## Mus musculus Anapc5 (Anaphase-promoting complex subunit 5)

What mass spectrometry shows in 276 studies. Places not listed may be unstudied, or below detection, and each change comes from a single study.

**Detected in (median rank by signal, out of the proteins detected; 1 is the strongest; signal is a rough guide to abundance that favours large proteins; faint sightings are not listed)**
* embryo head: no. 590 of 7400 (1 study)
* neocortex: no. 1100 of 5100 (1 study)
* blood progenitor cells: no. 1500 of 8300 (1 study)
* somites: no. 1500 of 7500 (1 study)
* B16-F10 cells: no. 1500 of 7400 (1 study)
* anterior presomitic mesoderm: no. 1500 of 7500 (1 study)
* posterior presomitic mesoderm: no. 1700 of 7400 (1 study)
* embryo: no. 1500 of 5400 (2 studies, 840 to 2200)
* spinal cord neural stem cells: no. 1500 of 5400 (1 study)
* head: no. 1600 of 5800 (1 study)
* lymph node T cells: no. 1800 of 7000 (1 study)
* skin fibroblasts: no. 1600 of 5400 (1 study)
* KP-1 cells: no. 1400 of 3600 (1 study)
* kidney glomerulus: no. 2100 of 8800 (1 study)
* neural progenitor cells: no. 1700 of 4600 (2 studies, 1300 to 2100)
* retinal progenitor cells: no. 1700 of 4700 (1 study)
* T cells: no. 2000 of 6800 (2 studies, 1300 to 2700)
* cortical neurons (Mus musculus with West Nile virus): no. 1700 of 4800 (1 study)
* marginal zone B cells: no. 1700 of 4900 (1 study)
* splenic marginal zone B cells: no. 1700 of 4900 (1 study)
* activated B cells: no. 2200 of 7800 (2 studies, 1800 to 2700)
* fetal liver HSPCs: no. 1500 of 3300 (1 study)
* spermatogonia: no. 2000 of 5900 (2 studies, 1900 to 2100)
* Th17 cells: no. 2000 of 6000 (1 study)
* gastruloids: no. 1900 of 5000 (1 study)
* mIMCD3 cells: no. 2000 of 5400 (1 study)
* Ba/F3 cells: no. 2000 of 5300 (2 studies, 1800 to 2100)
* LLC cells: no. 2000 of 5500 (1 study)
* forebrain: no. 2400 of 7600 (1 study)
* spinal cord stem cell cultures: no. 2000 of 4900 (1 study)
* C2C12 cells: no. 2400 of 7200 (1 study)
* calvaria: no. 1900 of 4600 (1 study)
* cortical cultures (Mus musculus with Human alphaherpesvirus 1): no. 1800 of 4100 (1 study)
* inhibitory forebrain neurons: no. 1800 of 3800 (1 study)
* neural stem cells: no. 1800 of 4000 (3 studies, 1600 to 2400)
* striatum: no. 2600 of 7800 (3 studies, 1900 to 2800)
* fibroblasts: no. 2300 of 6400 (2 studies, 2200 to 2500)
* KPK cells: no. 1800 of 3700 (1 study)
* B cells: no. 2400 of 6800 (2 studies, 1800 to 3000)
* cortical cultures: no. 1900 of 4200 (1 study)
* alveolar macrophages: no. 1900 of 4000 (1 study)
* naive CD4+ T cells: no. 2000 of 4500 (1 study)
* forebrain excitatory neurons: no. 2000 of 4700 (1 study)
* Th2 cells: no. 2600 of 7200 (2 studies, 2300 to 2800)
* podocytes: no. 2600 of 7400 (1 study)
* reticulocytes: no. 1500 of 2500 (1 study)
* tenocytes: no. 2400 of 6200 (1 study)
* cytotoxic T cells: no. 2500 of 6600 (5 studies, 2300 to 2700)
* activated splenocytes: no. 2300 of 5000 (1 study)
* activated CD4+ T cells: no. 2200 of 4800 (1 study)
* NIH-3T3 cells: no. 2400 of 5800 (4 studies, 2100 to 2500)
* ovary: no. 2700 of 6900 (2 studies, 2300 to 3100)
* spermatocytes: no. 2700 of 7000 (1 study)
* embryonic cerebral cortex: no. 2600 of 6200 (2 studies, 2500 to 2700)
* hematopoietic progenitor cells: no. 2700 of 6600 (1 study)
* embryonic fibroblasts: no. 2600 of 6400 (17 studies, middle half 1800 to 3100)
* N9 microglia: no. 2600 of 6300 (1 study)
* CD8+ T cells: no. 2800 of 6800 (9 studies, middle half 2600 to 3100)
* bone marrow inflammatory monocytes: no. 2800 of 6700 (1 study)
* MEF cells: no. 2400 of 5100 (1 study)
* forepaw: no. 2000 of 3500 (1 study)
* primary neurons: no. 3300 of 9200 (1 study)
* MutuDC cells: no. 2700 of 6400 (1 study)
* lung adenocarcinoma cells: no. 2500 of 5500 (1 study)
* neuroblastoma tumor: no. 3200 of 8200 (2 studies, 2700 to 3600)
* retina: no. 2800 of 6700 (2 studies, 2500 to 3200)
* cortical neurons: no. 2700 of 5800 (6 studies, 1700 to 3100)
* embryonic stem cells: no. 2500 of 5300 (18 studies, middle half 2200 to 2900)
* diaphragm: no. 2800 of 6100 (1 study)
* spleen B cells: no. 2700 of 5900 (2 studies, 2400 to 3100)
* glomeruli: no. 3500 of 9700 (1 study)
* LM3 cells: no. 2700 of 5800 (1 study)
* colon epithelial cells: no. 2800 of 6200 (2 studies, 1900 to 3700)
* cortical astrocytes: no. 2900 of 6500 (1 study)
* immortalized bone marrow-derived macrophages: no. 2500 of 4800 (2 studies, 2200 to 2700)
* Hoxb8 progenitor cells: no. 2500 of 4800 (1 study)
* B16 cells: no. 2700 of 5600 (1 study)
* liver endothelial cells: no. 2300 of 4100 (1 study)
* kidney medullary cells: no. 2400 of 4200 (1 study)
* lung fibroblasts: no. 3100 of 7100 (1 study)
* MH22a cells: no. 2900 of 6300 (1 study)
* AML cells: no. 2800 of 5600 (1 study)
* bEnd.3 cells: no. 2700 of 5300 (2 studies, 2300 to 3100)
* primary myoblasts: no. 2600 of 5000 (2 studies, 2000 to 3300)
* CD4+ T cells: no. 3200 of 7100 (7 studies, 2200 to 3800)
* iKras PDAC cells: no. 2700 of 5100 (1 study)
* mini-oocytes: no. 3000 of 6000 (1 study)
* pancreatic epithelial cells: no. 2800 of 5400 (1 study)
* NSC-34 cells: no. 3000 of 6300 (1 study)
* splenic red pulp macrophages: no. 3100 of 6400 (1 study)
* pancreatic islets: no. 3500 of 8400 (3 studies, 2600 to 4400)
* Neuro-2a cells: no. 3300 of 7200 (2 studies, 2900 to 3700)
* thymus: no. 3400 of 7900 (2 studies, 2900 to 3900)
* lung: no. 3200 of 6800 (10 studies, middle half 2400 to 3600)
* spleen T cells: no. 2300 of 3300 (1 study)
* midbrain: no. 2800 of 5100 (1 study)
* bone marrow pro/pre-B cells: no. 2600 of 4200 (1 study)
* E0771 cells: no. 3100 of 6000 (1 study)
* immortalized macrophages: no. 2900 of 4900 (1 study)
* cerebral cortex: no. 3300 of 6700 (4 studies, 1700 to 3900)
* lung tumor: no. 2900 of 5000 (2 studies, 2000 to 3800)
* full-grown oocytes: no. 2700 of 4200 (1 study)
* hepatoma cells: no. 3800 of 8600 (1 study)
* glomerular endothelial cells: no. 2600 of 4000 (1 study)
* pericytes: no. 3000 of 5000 (1 study)
* cardiac outflow tract: no. 3300 of 6200 (1 study)
* pancreatic cancer cells: no. 3600 of 7100 (1 study)
* hippocampal neurons: no. 3700 of 7300 (2 studies)
* BV-2 cells: no. 3700 of 7100 (2 studies, 3600 to 3700)
* MIN6 cells: no. 4000 of 8300 (1 study)
* bone marrow neutrophils: no. 2800 of 4200 (1 study)
* muscle stem cells: no. 3600 of 6900 (1 study)
* astrocytes: no. 3600 of 6800 (2 studies, 3200 to 4000)
* CLU177 cells: no. 2900 of 4100 (1 study)
* brain endothelial cells: no. 3400 of 5500 (3 studies, 260 to 4200)
* small cell lung cancer cells: no. 3500 of 5700 (1 study)
* forearm bone: no. 3700 of 6400 (1 study)
* microglia: no. 3900 of 7200 (4 studies, 3200 to 5100)
* bone marrow-derived macrophages: no. 4100 of 7800 (3 studies, 3200 to 4800)
* sciatic nerve: no. 3900 of 7100 (2 studies)
* thalamus: no. 4300 of 8800 (1 study)
* colon: no. 4500 of 9400 (2 studies, 2400 to 6600)
* testis: no. 4100 of 7800 (4 studies, 3400 to 4800)
* pelvis: no. 3700 of 6100 (1 study)
* round spermatids: no. 3900 of 7000 (1 study)
* calvarial osteoblasts: no. 3300 of 4800 (1 study)
* femur: no. 3700 of 6200 (1 study)
* IMG microglial cells: no. 4200 of 7700 (2 studies, 4100 to 4200)
* kidney: no. 4300 of 8200 (3 studies, 3700 to 4900)
* epididymal white adipose tissue: no. 3700 of 6200 (3 studies, 2800 to 4100)
* γδT17 cells: no. 3700 of 6100 (1 study)
* preosteoclasts: no. 3600 of 5600 (1 study)
* brain: no. 3900 of 6600 (16 studies, middle half 3000 to 4100)
* pluripotent stem cells: no. 4000 of 7000 (1 study)
* prefrontal cortex: no. 3500 of 5100 (1 study)
* brown adipose tissue: no. 3800 of 6100 (2 studies, 2300 to 5400)
* spleen: no. 4200 of 7500 (7 studies, 2100 to 5200)
* thoracic aorta: no. 4400 of 7900 (1 study)
* dorsal root ganglion: no. 4700 of 8800 (2 studies, 4600 to 4800)
* hypothalamus: no. 4000 of 6300 (3 studies, 3900 to 4300)
* hippocampus: no. 4400 of 7500 (4 studies, 3500 to 4900)
* blood myeloid cells: no. 4000 of 6000 (1 study)
* Hepa 1-6 cells: no. 4500 of 7800 (1 study)
* visceral adipose tissue: no. 4800 of 8700 (1 study)
* ML-1 cells: no. 4300 of 7000 (1 study)
* subcutaneous adipose tissue: no. 4800 of 8700 (1 study)
* liver: no. 4300 of 7000 (5 studies, 2100 to 4900)
* heart: no. 4000 of 6000 (5 studies, 2400 to 4600)
* cultured microglia: no. 4400 of 7000 (1 study)
* cortex: no. 4200 of 6700 (1 study)
* bone marrow: no. 4700 of 7600 (2 studies, 3800 to 5500)
* liver sinusoidal endothelial cells: no. 4400 of 6500 (1 study)
* small intestine: no. 4600 of 6900 (1 study)
* spinal cord macrophages: no. 5100 of 8400 (1 study)
* peritoneal macrophages: no. 4800 of 6800 (1 study)

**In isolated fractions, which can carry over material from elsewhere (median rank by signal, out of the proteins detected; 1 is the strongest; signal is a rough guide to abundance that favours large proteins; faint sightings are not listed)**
* neocortex, 80S ribosomes: no. 410 of 2200 (1 study)
* C2C12 cells, nucleus: no. 890 of 5800 (1 study)
* brain microvessels, microvascular fragments: no. 1500 of 9100 (1 study)
* pancreas, soluble fraction: no. 1100 of 4000 (1 study)
* bone marrow, cytoplasm: no. 1900 of 8000 (1 study)
* striatum, synaptosomes: no. 2100 of 7800 (1 study)

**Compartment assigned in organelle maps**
* cytoplasm: liver

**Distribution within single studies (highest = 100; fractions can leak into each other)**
* fractions of 4T1 cells: small extracellular vesicles 100, large extracellular vesicles 41, 2800 g pellet 34, blebbisomes 31, down to motile vesicles 13

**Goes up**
* anti-CD40 + IL-4 (40 h) vs naive [B cells purified from lymph nodes of adult C57BL/6 mice]: 2.1-fold (n=3)
* anti-IgM (40 h) vs naive [B cells purified from lymph nodes of adult C57BL/6 mice]: 1.7-fold (n=3)
* anti-IgM + anti-CD40 (40 h) vs naive [B cells purified from lymph nodes of adult C57BL/6 mice]: 1.7-fold (n=3)
* anti-IgM + anti-CD40 + IL-4 (40 h) vs naive [B cells purified from lymph nodes of adult C57BL/6 mice]: 1.9-fold (n=3)
* anti-IgM + IL-4 (40 h) vs naive [B cells purified from lymph nodes of adult C57BL/6 mice]: 1.8-fold (n=3)
* epiblast-like stem cells (72 h) vs 2iL ground state [mouse E14Tg2a embryonic stem cells]: 1.6-fold (n=3)
* 120 h vs 0 h [mouse embryonic stem cell-derived gastruloids]: 1.6-fold (n=3)
* hepatocyte-specific Atg7 knockout vs control [cytoplasmic fraction of livers from 3-month-old C57BL/6 mice]: 3-fold
* hepatocyte Atg7 knockout with p62 S351A vs control [cytoplasmic fraction of livers from 3-month-old C57BL/6 mice]: 2.9-fold
* postnatal day 15 vs day 10 [oocytes isolated from mouse ovaries]: 2.3-fold (n=6)
* Ddx41 KI/KI knock-in vs wild type [retina of mice]: 2.9-fold (n=3)
* Pkp2 conditional knockout vs control [right ventricle of mice]: 1.3-fold (n=5)

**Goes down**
* 4 weeks vs 1 week of age [brain of C57BL/6J mice]: 1.9-fold (n=9)
* ZNG1 mutant vs wild type, both with Beng50 [cultured mouse cells with mutant ZNG1 vs cultured mouse cells with wild-type ZNG1]: 2-fold (n=4)
* Pam3CSK4 priming then transfected Kdo2-lipid A vs untreated [immortalized bone-marrow-derived macrophages from mice]: 2-fold (n=3)
* differentiated enterocyte-like state (Wnt inhibition with IWP-2) vs crypt-like state (Wnt stimulation with CHIR99021) [mini-gut organoids grown from mouse Lgr5+ intestinal stem cells in Matrigel]: 1.6-fold (n=3)
* differentiated (Wnt inhibition, IWP-2) vs crypt-like (Wnt stimulation, CHIR99021) [mini-gut organoids grown in Matrigel from mouse Lgr5+ intestinal stem cells]: 1.6-fold (n=3)
* 4 weeks vs 1 week of age [kidney of C57BL/6J mice]: 2.2-fold (n=10)
* 4 weeks vs 1 week of age [liver of C57BL/6J mice]: 1.9-fold (n=10)
* IL-4 vs untreated [cultured primary mouse mast cells]: 1.6-fold (n=4)
* IgE and IL-4 vs untreated [cultured primary mouse mast cells]: 2.1-fold (n=4)
* day 21 vs day 7 of osteogenic differentiation [matrix vesicles isolated from extracellular matrix of MC3T3-E1 mouse osteoblast cultures]: 1.7-fold (n=3)
* osmotic stress (sucrose 450 mosm/L, 24 h) vs control medium, both mock transfected [mouse embryonic fibroblast (MEF) cells]: 1.8-fold (n=5)
* osmotic stress (sucrose 450 mosm/L, 24 h) vs control medium, both Bpgm knockdown [mouse embryonic fibroblast (MEF) cells]: 1.8-fold (n=5)
* RNF185 shRNA knockdown vs empty pLKO vector control [mouse prostate cancer MPC3 cells]: quantified only in pLKO control (n=3)

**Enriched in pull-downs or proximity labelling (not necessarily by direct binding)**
* SMNDC1 pull-down vs control pull-down [alpha-TC1.6 mouse pancreatic alpha cells]: quantified only in SMNDC1 IP (n=2)
* SMNDC1 pull-down vs control pull-down [beta-TC3 mouse pancreatic beta cells]: quantified only in SMNDC1 IP (n=2)
* Anxa1-Cre APEX2 pull-down vs Cre-negative control, Lrrk2 G2019S vehicle [streptavidin pull-downs of APEX2-biotinylated proteins from the striatum of adult mice with Anxa1-Cre-targeted dopamine axons]: quantified only in G2019S vehicle (n=3)

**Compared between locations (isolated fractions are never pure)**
* MoVes vs small EVs [extracellular vesicles from mouse 4T1 breast cancer cells]: 7.1-fold lower (n=3)
* MoVes vs large EVs [extracellular vesicles from mouse 4T1 breast cancer cells]: 3.8-fold lower (n=3)
* kidney vs liver, ZT7 [Mus musculus nuclear extract]: 1.7-fold lower (n=3)
* liver vs brain [Mus musculus]: 1.6-fold lower (n=2)
* TIS vs parental cell lysate [Mus musculus T-cell blasts]: 5.7-fold higher (n=3)
* exosomes vs parental cell lysate [Mus musculus T-cell blasts]: 4.4-fold higher (n=3)

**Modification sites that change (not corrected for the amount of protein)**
* Y706 phosphotyrosine (Q8BTZ4): Fgfr2 lacking exon 18 vs full-length Fgfr2 [mouse NMuMG mammary epithelial cells stably expressing the indicated construct]: 1.7-fold lower (n=3)